Polyadenylate-binding protein (5573211), Aedes aegypti

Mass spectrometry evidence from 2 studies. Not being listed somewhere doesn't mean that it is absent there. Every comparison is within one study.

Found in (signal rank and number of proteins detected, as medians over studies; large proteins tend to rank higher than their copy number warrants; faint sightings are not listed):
- testis (Aedes aegypti with Wolbachia pipientis) — no. 88 of 2400 (1 study)
- Aag-2 cells — no. 180 of 1400 (1 study)
- Aag-2 cells (Aedes aegypti with Chikungunya virus) — no. 200 of 1300 (1 study)
- embryo (Aedes aegypti with Wolbachia pipientis) — no. 210 of 1000 (1 study)